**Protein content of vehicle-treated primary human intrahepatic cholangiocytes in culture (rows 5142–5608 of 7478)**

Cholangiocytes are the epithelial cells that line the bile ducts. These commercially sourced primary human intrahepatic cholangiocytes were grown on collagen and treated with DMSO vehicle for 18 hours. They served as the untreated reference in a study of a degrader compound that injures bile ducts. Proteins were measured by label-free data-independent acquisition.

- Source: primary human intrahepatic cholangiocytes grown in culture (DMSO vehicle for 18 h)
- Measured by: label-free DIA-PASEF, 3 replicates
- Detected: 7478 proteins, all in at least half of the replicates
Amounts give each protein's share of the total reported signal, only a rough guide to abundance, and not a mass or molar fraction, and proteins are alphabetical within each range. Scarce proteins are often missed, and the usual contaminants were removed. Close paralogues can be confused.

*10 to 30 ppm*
ABCB8 [Q9NUT2]; ACAD11 [Q709F0]; ADAM15 [Q13444]; ADAMTS1 [Q9UHI8]; ADNP [Q9H2P0]; AGPAT2 [O15120]; AGPAT5 [Q9NUQ2]; ALG13 [Q9NP73]; ANAPC2 [Q9UJX6]; ANKRD50 [Q9ULJ7]; ANKS1A [Q92625]; AP4B1 [Q9Y6B7]; AP4E1 [Q9UPM8]; AP5Z1 [O43299].
APAF1 [O14727]; ARL15 [Q9NXU5]; ARMC1 [Q9NVT9]; ASB3 [Q9Y575]; ASH2L [Q9UBL3]; ATG12 [O94817]; ATG4A [Q8WYN0]; ATP11B [Q9Y2G3]; ATPAF1 [Q5TC12]; ATPAF2 [Q8N5M1]; ATRIP [Q8WXE1]; B3GNT2 [Q9NY97]; BAD [Q92934]; BCAS3 [Q9H6U6].
BCL7B [Q9BQE9]; BCL7C [Q8WUZ0]; BLTP2 [Q14667]; BNIP2 [Q12982]; BORCS7 [Q96B45]; BPHL [Q86WA6]; BRMS1L [Q5PSV4]; BUD23 [O43709]; C19orf25 [Q9UFG5]; C1orf198 [Q9H425]; C1orf43 [Q9BWL3]; C2CD5 [Q86YS7]; C2orf49 [Q9BVC5]; C6orf120 [Q7Z4R8].
C9orf78 [Q9NZ63]; CACTIN [Q8WUQ7]; CBR3 [O75828]; CCDC32 [Q9BV29]; CCDC59 [Q9P031]; CCND3 [P30281]; CCNH [P51946]; CD55 [P08174]; CDC26 [Q8NHZ8]; CDK2AP1 [O14519]; CEBPD [P49716]; CEP170B [Q9Y4F5]; CEP250 [Q9BV73]; CERCAM [Q5T4B2].
CHAC2 [Q8WUX2]; CHEK2 [O96017]; CHIC2 [Q9UKJ5]; CHUK [O15111]; CLEC11A [Q9Y240]; CLP1 [Q92989]; CNOT10 [Q9H9A5]; CNOT2 [Q9NZN8]; COBLL1 [Q53SF7]; COL1A2 [P08123]; COQ8B [Q96D53]; COX15 [Q7KZN9]; CRBN [Q96SW2]; CRLF3 [Q8IUI8].
CROCC [Q5TZA2]; CRTC2 [Q53ET0]; CSGALNACT1 [Q8TDX6]; CSNK1G1 [Q9HCP0]; CSNK1G3 [Q9Y6M4]; CSTF2T [Q9H0L4]; CTBS [Q01459]; CWC22 [Q9HCG8]; CXCL12 [P48061]; CYB561D2 [O14569]; CYP2U1 [Q7Z449]; DCAF10 [Q5QP82]; DCAF6 [Q58WW2]; DCUN1D4 [Q92564].
DICER1 [Q9UPY3]; DIPK1A [Q5T7M9]; DKK3 [Q9UBP4]; DNAJB2 [P25686]; DNAJC14 [Q6Y2X3]; DOCK11 [Q5JSL3]; DOK1 [Q99704]; DPH2 [Q9BQC3]; DPH6 [Q7L8W6]; DPY19L3 [Q6ZPD9]; DROSHA [Q9NRR4]; DVL3 [Q92997]; E2F4 [Q16254]; EEF2K [O00418].
EFCAB14 [O75071]; EIF2AK3 [Q9NZJ5]; ERCC1 [P07992]; ERCC4 [Q92889]; ERCC6 [Q03468]; ESS2 [Q96DF8]; EVA1B [Q9NVM1]; EXTL2 [Q9UBQ6]; F2R [P25116]; FAM118B [Q9BPY3]; FAM167A [Q96KS9]; FAM210A [Q96ND0]; FAM83H [Q6ZRV2]; FBXL8 [Q96CD0].
FBXO3 [Q9UK99]; FER [P16591]; FIG4 [Q92562]; FMNL3 [Q8IVF7]; FOXK2 [Q01167]; FOXP1 [Q9H334]; GALM [Q96C23]; GAS2L1 [Q99501]; GATA6 [Q92908]; GCH1 [P30793]; GGPS1 [O95749]; GGT1 [P19440]; GLIPR1 [P48060]; GNPAT [O15228].
GPD1L [Q8N335]; GPN1 [Q9HCN4]; GRK6 [P43250]; GRN [P28799]; GSTT1 [P30711]; HABP4 [Q5JVS0]; HACD2 [Q6Y1H2]; HDHD3 [Q9BSH5]; HEATR5B [Q9P2D3]; HERC1 [Q15751]; HLCS [P50747]; HOXB4 [P17483]; ID1 [P41134]; IFT74 [Q96LB3].
IL1R1 [P14778]; IL4R [P24394]; IMPACT [Q9P2X3]; INA [Q16352]; IPO13 [O94829]; IREB2 [P48200]; IVNS1ABP [Q9Y6Y0]; JUN [P05412]; KCTD10 [Q9H3F6]; KCTD21 [Q4G0X4]; KCTD5 [Q9NXV2]; KDM2A [Q9Y2K7]; KDM5B [Q9UGL1]; KHDC4 [Q7Z7F0].
KIAA1143 [Q96AT1]; KIAA1191 [Q96A73]; KIF14 [Q15058]; KIF15 [Q9NS87]; KIF3A [Q9Y496]; KIF7 [Q2M1P5]; KLHL42 [Q9P2K6]; LAPTM4A [Q15012]; LIG4 [P49917]; LPGAT1 [Q92604]; LPIN2 [Q92539]; LRRC8E [Q6NSJ5]; LRSAM1 [Q6UWE0]; LTBP1 [Q14766].
LTBR [P36941]; LYSMD3 [Q7Z3D4]; LZTR1 [Q8N653]; MAN2A2 [P49641]; MANEA [Q5SRI9]; MAP3K2 [Q9Y2U5]; MAP3K4 [Q9Y6R4]; MAP3K6 [O95382]; MAPK12 [P53778]; MAU2 [Q9Y6X3]; MBLAC1 [A4D2B0]; MCC [P23508]; MDP1 [Q86V88]; MED10 [Q9BTT4].
MED13 [Q9UHV7]; MED20 [Q9H944]; MED21 [Q13503]; MED30 [Q96HR3]; METTL15 [A6NJ78]; METTL2A [Q96IZ6]; MFF [Q9GZY8]; MGARP [Q8TDB4]; MICU2 [Q8IYU8]; MIER1 [Q8N108]; MIF4GD [A9UHW6]; MLLT1 [Q03111]; MLYCD [O95822]; MOB3A [Q96BX8].
MOCS3 [O95396]; MON1B [Q7L1V2]; MORC2 [Q9Y6X9]; MORC3 [Q14149]; MOSPD1 [Q9UJG1]; MPHOSPH6 [Q99547]; MRGBP [Q9NV56]; MROH1 [Q8NDA8]; MRPL10 [Q7Z7H8]; MRPL30 [Q8TCC3]; MRPL55 [Q7Z7F7]; MRPS16 [Q9Y3D3]; MRPS18A [Q9NVS2]; MRTFA [Q969V6].
MRTFB [Q9ULH7]; MTFR1 [Q15390]; MTMR10 [Q9NXD2]; MTMR14 [Q8NCE2]; MTRES1 [Q9P0P8]; MTX3 [Q5HYI7]; MUL1 [Q969V5]; MYL6B [P14649]; NAA40 [Q86UY6]; NAV3 [Q8IVL0]; NBEAL1 [Q6ZS30]; NCAPG2 [Q86XI2]; NCKAP5L [Q9HCH0]; NEPRO [Q6NW34].
NFXL1 [Q6ZNB6]; NID1 [P14543]; NIPBL [Q6KC79]; NKIRAS1 [Q9NYS0]; NKIRAS2 [Q9NYR9]; NME6 [O75414]; NMRK1 [Q9NWW6]; NOL3 [O60936]; NOP10 [Q9NPE3]; NPHP3 [Q7Z494]; NR3C1 [P04150]; NSD3 [Q9BZ95]; NSMCE3 [Q96MG7]; NSMCE4A [Q9NXX6].
NSUN6 [Q8TEA1]; NUBPL [Q8TB37]; NUDT11 [Q96G61]; ORC2 [Q13416]; ORC5 [O43913]; PANK2 [Q9BZ23]; PARL [Q9H300]; PARP10 [Q53GL7]; PAXBP1 [Q9Y5B6]; PBLD [P30039]; PCDH7 [O60245]; PDZD11 [Q5EBL8]; PECR [Q9BY49]; PEX16 [Q9Y5Y5].
PHETA2 [Q6ICB4]; PHF3 [Q92576]; PHKA2 [P46019]; PHYKPL [Q8IUZ5]; PIGBOS1 [A0A0B4J2F0]; PIGO [Q8TEQ8]; PIP4K2B [P78356]; PIP4P2 [Q8N4L2]; PITPNM1 [O00562]; PKIG [Q9Y2B9]; PLEKHA2 [Q9HB19]; PLEKHJ1 [Q9NW61]; PLPP1 [O14494]; PLXDC2 [Q6UX71].
PMF1 [Q6P1K2]; POLB [P06746]; POLD3 [Q15054]; POLE [Q07864]; POLE4 [Q9NR33]; POLR2I [P36954]; POLR2L [P62875]; POLR3B [Q9NW08]; POMGNT1 [Q8WZA1]; PPP2R2D [Q66LE6]; PPT2 [Q9UMR5]; PRCC [Q92733]; PRIM2 [P49643]; PRUNE1 [Q86TP1].
PTAR1 [Q7Z6K3]; PTEN [P60484]; PTRH1 [Q86Y79]; PUM2 [Q8TB72]; PUS3 [Q9BZE2]; QTRT2 [Q9H974]; RAB33B [Q9H082]; RAD1 [O60671]; RANGRF [Q9HD47]; RASA2 [Q15283]; RASAL2 [Q9UJF2]; RBBP6 [Q7Z6E9]; RBM15B [Q8NDT2]; RBM7 [Q9Y580].
RBMX2 [Q9Y388]; RELB [Q01201]; RGP1 [Q92546]; RHBDD1 [Q8TEB9]; RIC1 [Q4ADV7]; RICTOR [Q6R327]; RIOK3 [O14730]; RNASEL [Q05823]; RNF123 [Q5XPI4]; RNF187 [Q5TA31]; RNF7 [Q9UBF6]; RNGTT [O60942]; ROGDI [Q9GZN7]; RPP14 [O95059].
RPP40 [O75818]; RPS6KB2 [Q9UBS0]; RPUSD2 [Q8IZ73]; RSRC1 [Q96IZ7]; RUFY3 [Q7L099]; RUNX1 [Q01196]; SFXN4 [Q6P4A7]; SGMS2 [Q8NHU3]; SH3RF3 [Q8TEJ3]; SIRT2 [Q8IXJ6]; SKA3 [Q8IX90]; SLC17A5 [Q9NRA2]; SLC25A10 [Q9UBX3]; SLC25A46 [Q96AG3].
SLC29A1 [Q99808]; SLC2A10 [O95528]; SLC35B1 [P78383]; SLC35B4 [Q969S0]; SLC39A13 [Q96H72]; SLC5A6 [Q9Y289]; SLC66A3 [Q8N755]; SLC67A1 [Q96BI1]; SMAD1 [Q15797]; SMAD2 [Q15796]; SMC5 [Q8IY18]; SMG5 [Q9UPR3]; SMG9 [Q9H0W8]; SMYD5 [Q6GMV2].
SNUPN [O95149]; SNX11 [Q9Y5W9]; SNX14 [Q9Y5W7]; SNX24 [Q9Y343]; SOS1 [Q07889]; SPATA20 [Q8TB22]; SSBP3 [Q9BWW4]; ST3GAL1 [Q11201]; STAG1 [Q8WVM7]; STEEP1 [Q9H5V9]; STX2 [P32856]; SURF2 [Q15527]; SUZ12 [Q15022]; TASOR [Q9UK61].
TASOR2 [Q5VWN6]; TBC1D10B [Q4KMP7]; TBC1D20 [Q96BZ9]; TBC1D8B [Q0IIM8]; TCF25 [Q9BQ70]; TDP2 [O95551]; TDRD7 [Q8NHU6]; TECPR2 [O15040]; TEX2 [Q8IWB9]; TGFBRAP1 [Q8WUH2]; THTPA [Q9BU02]; THYN1 [Q9P016]; TIMM17A [Q99595]; TIMP2 [P16035].
TK1 [P04183]; TK2 [O00142]; TM7SF3 [Q9NS93]; TMEM120A [Q9BXJ8]; TMEM222 [Q9H0R3]; TMEM231 [Q9H6L2]; TMEM50B [P56557]; TMLHE [Q9NVH6]; TNFRSF1A [P19438]; TNFRSF1B [P20333]; TNS1 [Q9HBL0]; TOE1 [Q96GM8]; TOX2 [Q96NM4]; TPCN1 [Q9ULQ1].
TRABD [Q9H4I3]; TRIM2 [Q9C040]; TRIM27 [P14373]; TRIM32 [Q13049]; TRIM4 [Q9C037]; TRNAU1AP [Q9NX07]; TTC19 [Q6DKK2]; TTC28 [Q96AY4]; TTC8 [Q8TAM2]; TTC9C [Q8N5M4]; TTI1 [O43156]; TTL [Q8NG68]; TUBAL3 [A6NHL2]; TXNDC11 [Q6PKC3].
TYK2 [P29597]; UBE2T [Q9NPD8]; UBIAD1 [Q9Y5Z9]; UBQLN4 [Q9NRR5]; UBXN8 [O00124]; UCKL1 [Q9NWZ5]; UHRF2 [Q96PU4]; USF1 [P22415]; USP22 [Q9UPT9]; USP34 [Q70CQ2]; UTP23 [Q9BRU9]; UTP25 [Q68CQ4]; UXS1 [Q8NBZ7]; VANGL1 [Q8TAA9].
VEZF1 [Q14119]; VEZT [Q9HBM0]; WBP4 [O75554]; WDR37 [Q9Y2I8]; WDR41 [Q9HAD4]; WDR54 [Q9H977]; WDR62 [O43379]; WNK4 [Q96J92]; YIPF1 [Q9Y548]; YIPF6 [Q96EC8]; YY1 [P25490]; ZEB1 [P37275]; ZFC3H1 [O60293]; ZGPAT [Q8N5A5].
ZMYM2 [Q9UBW7]; ZMYM4 [Q5VZL5]; ZNF346 [Q9UL40]; ZNF830 [Q96NB3].

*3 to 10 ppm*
ABHD13 [Q7L211]; AKT3 [Q9Y243]; B3GALT6 [Q96L58]; BECN1 [Q14457]; C18orf32 [Q8TCD1]; CCNDBP1 [O95273]; CD38 [P28907]; CHCHD4 [Q8N4Q1]; CHRAC1 [Q9NRG0]; COL4A5 [P29400]; CRCP [O75575]; DDHD2 [O94830]; DOCK9 [Q9BZ29]; EPDR1 [Q9UM22].
ERCC6L [Q2NKX8]; FPGT [O14772]; FZD6 [O60353]; IRS1 [P35568]; KIF13A [Q9H1H9]; KIFAP3 [Q92845]; LETMD1 [Q6P1Q0]; MAPKAPK3 [Q16644]; MECP2 [P51608]; MRPL33 [O75394]; MRPS24 [Q96EL2]; NOA1 [Q8NC60]; NOL8 [Q76FK4]; PACC1 [Q9H813].
PCYOX1L [Q8NBM8]; PHF14 [O94880]; PITHD1 [Q9GZP4]; PLD2 [O14939]; POT1 [Q9NUX5]; RGPD5 [Q99666]; RLIG1 [Q8N999]; SEL1L3 [Q68CR1]; SLC19A1 [P41440]; SLC7A11 [Q9UPY5]; STX10 [O60499]; TOR3A [Q9H497]; TSEN15 [Q8WW01]; USP3 [Q9Y6I4].
WDR45 [Q9Y484].